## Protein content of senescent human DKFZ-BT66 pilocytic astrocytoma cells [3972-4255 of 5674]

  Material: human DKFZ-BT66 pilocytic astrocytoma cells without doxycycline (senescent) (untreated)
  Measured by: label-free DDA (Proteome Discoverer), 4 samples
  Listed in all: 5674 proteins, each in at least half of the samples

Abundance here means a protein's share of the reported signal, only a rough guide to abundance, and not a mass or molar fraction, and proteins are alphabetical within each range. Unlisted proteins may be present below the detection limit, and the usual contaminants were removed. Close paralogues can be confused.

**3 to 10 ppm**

| gene name | protein id | description |
| --- | --- | --- |
| ABCC3 | O15438 | ATP-binding cassette sub-family C member 3 |
| ADAM10 | O14672 | Disintegrin and metalloproteinase domain-containing protein 10 |
| ADISSP | Q9GZN8 | Adipose-secreted signaling protein |
| AKAP11 | Q9UKA4 | A-kinase anchor protein 11 |
| ALG11 | Q2TAA5 | GDP-Man:Man(3)GlcNAc(2)-PP-Dol alpha-1,2-mannosyltransferase |
| ALG3 | Q92685 | Dol-P-Man:Man(5)GlcNAc(2)-PP-Dol alpha-1,3-mannosyltransferase |
| ALG9 | Q9H6U8 | Alpha-1,2-mannosyltransferase ALG9 |
| ANKIB1 | Q9P2G1 | Ankyrin repeat and IBR domain-containing protein 1 |
| ARAP1 | Q96P48 | Arf-GAP with Rho-GAP domain, ANK repeat and PH domain-containing protein 1 |
| ARFIP2 | P53365 | Arfaptin-2 |
| ARHGAP21 | Q5T5U3 | Rho GTPase-activating protein 21 |
| ARHGEF10 | O15013 | Rho guanine nucleotide exchange factor 10 |
| ARL8A | Q96BM9 | ADP-ribosylation factor-like protein 8A |
| ASDURF | L0R819 | ASNSD1 upstream open reading frame protein |
| ATF2 | P15336 | Cyclic AMP-dependent transcription factor ATF-2 |
| ATG4B | Q9Y4P1 | Cysteine protease ATG4B |
| ATP12A | P54707 | Potassium-transporting ATPase alpha chain 2 |
| ATR | Q13535 | Serine/threonine-protein kinase ATR |
| ATRN | O75882 | Attractin |
| B3GLCT | Q6Y288 | Beta-1,3-glucosyltransferase |
| BAG1 | Q99933 | BAG family molecular chaperone regulator 1 |
| BBX | Q8WY36 | HMG box transcription factor BBX |
| BCAR3 | O75815 | Breast cancer anti-estrogen resistance protein 3 |
| BMS1 | Q14692 | Ribosome biogenesis protein BMS1 homolog |
| BPTF | Q12830 | Nucleosome-remodeling factor subunit BPTF |
| BSDC1 | Q9NW68 | BSD domain-containing protein 1 |
| BZW2 | Q9Y6E2 | eIF5-mimic protein 1 |
| C17orf75 | Q9HAS0 | Protein Njmu-R1 |
| C19orf25 | Q9UFG5 | UPF0449 protein C19orf25 |
| C1orf198 | Q9H425 | Uncharacterized protein C1orf198 |
| C2CD5 | Q86YS7 | C2 domain-containing protein 5 |
| CAPN5 | O15484 | Calpain-5 |
| CARNMT1 | Q8N4J0 | Carnosine N-methyltransferase |
| CASC3 | O15234 | Protein CASC3 |
| CBL | P22681 | E3 ubiquitin-protein ligase CBL |
| CCDC50 | Q8IVM0 | Coiled-coil domain-containing protein 50 |
| CCNL1 | Q9UK58 | Cyclin-L1 |
| CDC40 | O60508 | Pre-mRNA-processing factor 17 |
| CDC42EP1 | Q00587 | Cdc42 effector protein 1 |
| CDK7 | P50613 | Cyclin-dependent kinase 7 |
| CEMIP2 | Q9UHN6 | Cell surface hyaluronidase CEMIP2 |
| CEP170B | Q9Y4F5 | Centrosomal protein of 170 kDa protein B |
| CEP43 | O95684 | Centrosomal protein 43 |
| CEPT1 | Q9Y6K0 | Choline/ethanolaminephosphotransferase 1 |
| CFAP20 | Q9Y6A4 | Cilia- and flagella-associated protein 20 |
| CHAF1B | Q13112 | Chromatin assembly factor 1 subunit B |
| CHMP7 | Q8WUX9 | Charged multivesicular body protein 7 |
| CMTM6 | Q9NX76 | CKLF-like MARVEL transmembrane domain-containing protein 6 |
| CNNM3 | Q8NE01 | Metal transporter CNNM3 |
| COG1 | Q8WTW3 | Conserved oligomeric Golgi complex subunit 1 |
| COG2 | Q14746 | Conserved oligomeric Golgi complex subunit 2 |
| COL16A1 | Q07092 | Collagen alpha-1(XVI) chain |
| COPS7B | Q9H9Q2 | COP9 signalosome complex subunit 7b |
| COQ9 | O75208 | Ubiquinone biosynthesis protein COQ9, mitochondrial |
| CORO2B | Q9UQ03 | Coronin-2B |
| CRIPT | Q9P021 | Cysteine-rich PDZ-binding protein |
| DCAF7 | P61962 | DDB1- and CUL4-associated factor 7 |
| DCUN1D3 | Q8IWE4 | DCN1-like protein 3 |
| DDR2 | Q16832 | Discoidin domain-containing receptor 2 |
| DDX28 | Q9NUL7 | Probable ATP-dependent RNA helicase DDX28 |
| DDX51 | Q8N8A6 | ATP-dependent RNA helicase DDX51 |
| DDX54 | Q8TDD1 | ATP-dependent RNA helicase DDX54 |
| DESI2 | Q9BSY9 | Deubiquitinase DESI2 |
| DHX36 | Q9H2U1 | ATP-dependent DNA/RNA helicase DHX36 |
| DKK3 | Q9UBP4 | Dickkopf-related protein 3 |
| DNAJC25 | Q9H1X3 | DnaJ homolog subfamily C member 25 |
| DOCK4 | Q8N1I0 | Dedicator of cytokinesis protein 4 |
| DTD1 | Q8TEA8 | D-aminoacyl-tRNA deacylase 1 |
| EIF1AD | Q8N9N8 | Probable RNA-binding protein EIF1AD |
| EIPR1 | Q53HC9 | EARP and GARP complex-interacting protein 1 |
| ELOA | Q14241 | Elongin-A |
| ENSA | O43768 | Alpha-endosulfine |
| ERCC6L | Q2NKX8 | DNA excision repair protein ERCC-6-like |
| EVA1B | Q9NVM1 | Protein eva-1 homolog B |
| EXOSC4 | Q9NPD3 | Exosome complex component RRP41 |
| EXTL2 | Q9UBQ6 | Exostosin-like 2 |
| FAF1 | Q9UNN5 | FAS-associated factor 1 |
| FAM210A | Q96ND0 | Protein FAM210A |
| FAM210B | Q96KR6 | Protein FAM210B, mitochondrial |
| FBXO7 | Q9Y3I1 | F-box only protein 7 |
| FHL3 | Q13643 | Four and a half LIM domains protein 3 |
| FITM2 | Q8N6M3 | Acyl-coenzyme A diphosphatase FITM2 |
| FKBP14 | Q9NWM8 | Peptidyl-prolyl cis-trans isomerase FKBP14 |
| FNBP4 | Q8N3X1 | Formin-binding protein 4 |
| FOXK2 | Q01167 | Forkhead box protein K2 |
| FRMD8 | Q9BZ67 | FERM domain-containing protein 8 |
| GCLC | P48506 | Glutamate--cysteine ligase catalytic subunit |
| GET4 | Q7L5D6 | Golgi to ER traffic protein 4 homolog |
| GFM2 | Q969S9 | Ribosome-releasing factor 2, mitochondrial |
| GGCX | P38435 | Vitamin K-dependent gamma-carboxylase |
| GIT2 | Q14161 | ARF GTPase-activating protein GIT2 |
| GLCCI1 | Q86VQ1 | Glucocorticoid-induced transcript 1 protein |
| GLTP | Q9NZD2 | Glycolipid transfer protein |
| GLUL | P15104 | Glutamine synthetase |
| GPC6 | Q9Y625 | Glypican-6 |
| GPR89B | P0CG08 | Golgi pH regulator B |
| GSDMD | P57764 | Gasdermin-D |
| GSTT1 | P30711 | Glutathione S-transferase theta-1 |
| GTF2B | Q00403 | Transcription initiation factor IIB |
| H1-1 | Q02539 | Histone H1.1 |
| HDHD2 | Q9H0R4 | Haloacid dehalogenase-like hydrolase domain-containing protein 2 |
| HDHD3 | Q9BSH5 | Haloacid dehalogenase-like hydrolase domain-containing protein 3 |
| HMG20A | Q9NP66 | High mobility group protein 20A |
| HMGA2 | P52926 | High mobility group protein HMGI-C |
| HPF1 | Q9NWY4 | Histone PARylation factor 1 |
| HTT | P42858 | Huntingtin |
| IKBKB | O14920 | Inhibitor of nuclear factor kappa-B kinase subunit beta |
| INTS2 | Q9H0H0 | Integrator complex subunit 2 |
| INTS6 | Q9UL03 | Integrator complex subunit 6 |
| IRS1 | P35568 | Insulin receptor substrate 1 |
| ISCA2 | Q86U28 | Iron-sulfur cluster assembly 2 homolog, mitochondrial |
| ITFG1 | Q8TB96 | T-cell immunomodulatory protein |
| ITSN1 | Q15811 | Intersectin-1 |
| IVNS1ABP | Q9Y6Y0 | Influenza virus NS1A-binding protein |
| JUND | P17535 | Transcription factor JunD |
| KIF20A | O95235 | Kinesin-like protein KIF20A |
| KSR1 | Q8IVT5 | Kinase suppressor of Ras 1 |
| LAMTOR4 | Q0VGL1 | Ragulator complex protein LAMTOR4 |
| LAMTOR5 | O43504 | Ragulator complex protein LAMTOR5 |
| LEO1 | Q8WVC0 | RNA polymerase-associated protein LEO1 |
| LRRC1 | Q9BTT6 | Leucine-rich repeat-containing protein 1 |
| LRRC40 | Q9H9A6 | Leucine-rich repeat-containing protein 40 |
| LRWD1 | Q9UFC0 | Leucine-rich repeat and WD repeat-containing protein 1 |
| LTBP4 | Q8N2S1 | Latent-transforming growth factor beta-binding protein 4 |
| MARK3 | P27448 | MAP/microtubule affinity-regulating kinase 3 |
| MDN1 | Q9NU22 | Midasin |
| MED20 | Q9H944 | Mediator of RNA polymerase II transcription subunit 20 |
| MED8 | Q96G25 | Mediator of RNA polymerase II transcription subunit 8 |
| METTL16 | Q86W50 | RNA N(6)-adenosine-methyltransferase METTL16 |
| MON1B | Q7L1V2 | Vacuolar fusion protein MON1 homolog B |
| MORF4L1 | Q9UBU8 | Mortality factor 4-like protein 1 |
| MPV17 | P39210 | Mitochondrial inner membrane protein Mpv17 |
| MRPL14 | Q6P1L8 | Large ribosomal subunit protein uL14m |
| MRPL54 | Q6P161 | Large ribosomal subunit protein mL54 |
| MRPL55 | Q7Z7F7 | Large ribosomal subunit protein mL55 |
| MRPS18C | Q9Y3D5 | Small ribosomal subunit protein bS18m |
| MRPS28 | Q9Y2Q9 | Small ribosomal subunit protein bS1m |
| MRPS6 | P82932 | Small ribosomal subunit protein bS6m |
| MT-ND4 | P03905 | NADH-ubiquinone oxidoreductase chain 4 |
| MYL6B | P14649 | Myosin light chain 6B |
| MYO1E | Q12965 | Unconventional myosin-Ie |
| NAA30 | Q147X3 | N-alpha-acetyltransferase 30 |
| NAB1 | Q13506 | NGFI-A-binding protein 1 |
| NCAPG | Q9BPX3 | Condensin complex subunit 3 |
| NEK7 | Q8TDX7 | Serine/threonine-protein kinase Nek7 |
| NEMF | O60524 | Ribosome quality control complex subunit NEMF |
| NFIX | Q14938 | Nuclear factor 1 X-type |
| NIPBL | Q6KC79 | Nipped-B-like protein |
| NKTR | P30414 | NK-tumor recognition protein |
| NMNAT1 | Q9HAN9 | Nicotinamide/nicotinic acid mononucleotide adenylyltransferase 1 |
| NR3C1 | P04150 | Glucocorticoid receptor |
| NUDT3 | O95989 | Diphosphoinositol polyphosphate phosphohydrolase 1 |
| OBSL1 | O75147 | Obscurin-like protein 1 |
| OCRL | Q01968 | Inositol polyphosphate 5-phosphatase OCRL |
| ORC3 | Q9UBD5 | Origin recognition complex subunit 3 |
| OSBP2 | Q969R2 | Oxysterol-binding protein 2 |
| OXA1L | Q15070 | Mitochondrial inner membrane protein OXA1L |
| PBK | Q96KB5 | Lymphokine-activated killer T-cell-originated protein kinase |
| PCIF1 | Q9H4Z3 | mRNA (2'-O-methyladenosine-N(6)-)-methyltransferase |
| PDCD10 | Q9BUL8 | Programmed cell death protein 10 |
| PDLIM2 | Q96JY6 | PDZ and LIM domain protein 2 |
| PEX3 | P56589 | Peroxisomal biogenesis factor 3 |
| PEX5 | P50542 | Peroxisomal targeting signal 1 receptor |
| PHF1 | O43189 | PHD finger protein 1 |
| PIK3R4 | Q99570 | Phosphoinositide 3-kinase regulatory subunit 4 |
| PLEKHF2 | Q9H8W4 | Pleckstrin homology domain-containing family F member 2 |
| PLXNB1 | O43157 | Plexin-B1 |
| POLA1 | P09884 | DNA polymerase alpha catalytic subunit |
| POLD3 | Q15054 | DNA polymerase delta subunit 3 |
| POLR1E | Q9GZS1 | DNA-directed RNA polymerase I subunit RPA49 |
| POMGNT1 | Q8WZA1 | Protein O-linked-mannose beta-1,2-N-acetylglucosaminyltransferase 1 |
| POP1 | Q99575 | Ribonucleases P/MRP protein subunit POP1 |
| PPP1R10 | Q96QC0 | Serine/threonine-protein phosphatase 1 regulatory subunit 10 |
| PPP2R5B | Q15173 | Serine/threonine-protein phosphatase 2A 56 kDa regulatory subunit beta isoform |
| PPP3R1 | P63098 | Calcineurin subunit B type 1 |
| PRKCI | P41743 | Protein kinase C iota type |
| PRPH | P41219 | Peripherin |
| PTBP2 | Q9UKA9 | Polypyrimidine tract-binding protein 2 |
| PTPRA | P18433 | Receptor-type tyrosine-protein phosphatase alpha |
| RAB11FIP1 | Q6WKZ4 | Rab11 family-interacting protein 1 |
| RAB29 | O14966 | Ras-related protein Rab-7L1 |
| RAB8B | Q92930 | Ras-related protein Rab-8B |
| RABEP1 | Q15276 | Rab GTPase-binding effector protein 1 |
| RABGGTB | P53611 | Geranylgeranyl transferase type-2 subunit beta |
| RAMAC | Q9BTL3 | RNA guanine-N7 methyltransferase activating subunit |
| RASA3 | Q14644 | Ras GTPase-activating protein 3 |
| RB1CC1 | Q8TDY2 | RB1-inducible coiled-coil protein 1 |
| RBM42 | Q9BTD8 | RNA-binding protein 42 |
| RCCD1 | A6NED2 | RCC1 domain-containing protein 1 |
| RCOR1 | Q9UKL0 | REST corepressor 1 |
| RETREG2 | Q8NC44 | Reticulophagy regulator 2 |
| RFX5 | P48382 | DNA-binding protein RFX5 |
| RGS10 | O43665 | Regulator of G-protein signaling 10 |
| RIGI | O95786 | Antiviral innate immune response receptor RIG-I |
| RIPOR1 | Q6ZS17 | Rho family-interacting cell polarization regulator 1 |
| RMND1 | Q9NWS8 | Required for meiotic nuclear division protein 1 homolog |
| RNGTT | O60942 | mRNA-capping enzyme |
| ROCK2 | O75116 | Rho-associated protein kinase 2 |
| RRP1 | P56182 | Ribosomal RNA processing protein 1 homolog A |
| S1PR1 | P21453 | Sphingosine 1-phosphate receptor 1 |
| SATB2 | Q9UPW6 | DNA-binding protein SATB2 |
| SBF1 | O95248 | Myotubularin-related protein 5 |
| SCLY | Q96I15 | Selenocysteine lyase |
| SENP3 | Q9H4L4 | Sentrin-specific protease 3 |
| SERINC1 | Q9NRX5 | Serine incorporator 1 |
| SERPINB1 | P30740 | Leukocyte elastase inhibitor |
| SETD3 | Q86TU7 | Actin-histidine N-methyltransferase |
| SFRP1 | Q8N474 | Secreted frizzled-related protein 1 |
| SHOC2 | Q9UQ13 | Leucine-rich repeat protein SHOC-2 |
| SLC25A15 | Q9Y619 | Mitochondrial ornithine transporter 1 |
| SLC25A17 | O43808 | Peroxisomal membrane protein PMP34 |
| SLC25A37 | Q9NYZ2 | Mitoferrin-1 |
| SLC44A1 | Q8WWI5 | Choline transporter-like protein 1 |
| SLC7A1 | P30825 | High affinity cationic amino acid transporter 1 |
| SLC7A5 | Q01650 | Large neutral amino acids transporter small subunit 1 |
| SMAP1 | Q8IYB5 | Stromal membrane-associated protein 1 |
| SMARCA2 | P51531 | SWI/SNF-related matrix-associated actin-dependent regulator of chromatin subfamily A member 2 |
| SNX17 | Q15036 | Sorting nexin-17 |
| SNX33 | Q8WV41 | Sorting nexin-33 |
| SNX4 | O95219 | Sorting nexin-4 |
| SP110 | Q9HB58 | Sp110 nuclear body protein |
| SPG21 | Q9NZD8 | Maspardin |
| SPIN1 | Q9Y657 | Spindlin-1 |
| SPR | P35270 | Sepiapterin reductase |
| SPTLC2 | O15270 | Serine palmitoyltransferase 2 |
| SRGAP1 | Q7Z6B7 | SLIT-ROBO Rho GTPase-activating protein 1 |
| SRR | Q9GZT4 | Serine racemase |
| STAU2 | Q9NUL3 | Double-stranded RNA-binding protein Staufen homolog 2 |
| STX17 | P56962 | Syntaxin-17 |
| SUGP1 | Q8IWZ8 | SURP and G-patch domain-containing protein 1 |
| SUOX | P51687 | Sulfite oxidase, mitochondrial |
| SYDE1 | Q6ZW31 | Rho GTPase-activating protein SYDE1 |
| SYF2 | O95926 | Pre-mRNA-splicing factor SYF2 |
| SYTL4 | Q96C24 | Synaptotagmin-like protein 4 |
| TBC1D9B | Q66K14 | TBC1 domain family member 9B |
| TELO2 | Q9Y4R8 | Telomere length regulation protein TEL2 homolog |
| TERF2 | Q15554 | Telomeric repeat-binding factor 2 |
| TEX264 | Q9Y6I9 | Testis-expressed protein 264 |
| THOC5 | Q13769 | THO complex subunit 5 |
| THUMPD3 | Q9BV44 | tRNA (guanine(6)-N(2))-methyltransferase THUMP3 |
| TLL1 | O43897 | Tolloid-like protein 1 |
| TMA16 | Q96EY4 | Translation machinery-associated protein 16 |
| TMEM106B | Q9NUM4 | Transmembrane protein 106B |
| TMEM192 | Q8IY95 | Transmembrane protein 192 |
| TMEM259 | Q4ZIN3 | Membralin |
| TMLHE | Q9NVH6 | Trimethyllysine dioxygenase, mitochondrial |
| TOR2A | Q5JU69 | Torsin-2A |
| TOX4 | O94842 | TOX high mobility group box family member 4 |
| TPD52 | P55327 | Tumor protein D52 |
| TPMT | P51580 | Thiopurine S-methyltransferase |
| TPX2 | Q9ULW0 | Targeting protein for Xklp2 |
| TRIM26 | Q12899 | Tripartite motif-containing protein 26 |
| TRIM33 | Q9UPN9 | E3 ubiquitin-protein ligase TRIM33 |
| TRIO | O75962 | Triple functional domain protein |
| TRIP13 | Q15645 | Pachytene checkpoint protein 2 homolog |
| TRUB1 | Q8WWH5 | Pseudouridylate synthase TRUB1 |
| TTC17 | Q96AE7 | Tetratricopeptide repeat protein 17 |
| TTC9C | Q8N5M4 | Tetratricopeptide repeat protein 9C |
| TTK | P33981 | Dual specificity protein kinase TTK |
| UBE2C | O00762 | Ubiquitin-conjugating enzyme E2 C |
| UBE2J1 | Q9Y385 | Ubiquitin-conjugating enzyme E2 J1 |
| UBE2S | Q16763 | Ubiquitin-conjugating enzyme E2 S |
| UBE4B | O95155 | Ubiquitin conjugation factor E4 B |
| UBQLN4 | Q9NRR5 | Ubiquilin-4 |
| UPF3B | Q9BZI7 | Regulator of nonsense transcripts 3B |
| UQCC1 | Q9NVA1 | Ubiquinol-cytochrome c reductase complex assembly factor 1 |
| UTP18 | Q9Y5J1 | U3 small nucleolar RNA-associated protein 18 homolog |
| UTP6 | Q9NYH9 | U3 small nucleolar RNA-associated protein 6 homolog |
| VASN | Q6EMK4 | Vasorin |
| VPS37B | Q9H9H4 | Vacuolar protein sorting-associated protein 37B |
| VPS51 | Q9UID3 | Vacuolar protein sorting-associated protein 51 homolog |
| WASL | O00401 | Actin nucleation-promoting factor WASL |
| WDR48 | Q8TAF3 | WD repeat-containing protein 48 |
| WDR70 | Q9NW82 | WD repeat-containing protein 70 |
| WNT5B | Q9H1J7 | Protein Wnt-5b |
| XPO4 | Q9C0E2 | Exportin-4 |
| YIPF2 | Q9BWQ6 | Protein YIPF2 |
| YTHDC1 | Q96MU7 | YTH domain-containing protein 1 |
| ZCCHC3 | Q9NUD5 | Zinc finger CCHC domain-containing protein 3 |
| ZFP36L2 | P47974 | mRNA decay activator protein ZFP36L2 |
| ZFYVE16 | Q7Z3T8 | Zinc finger FYVE domain-containing protein 16 |
| ZKSCAN1 | P17029 | Zinc finger protein with KRAB and SCAN domains 1 |
| ZMAT2 | Q96NC0 | Zinc finger matrin-type protein 2 |
| ZMYM4 | Q5VZL5 | Zinc finger MYM-type protein 4 |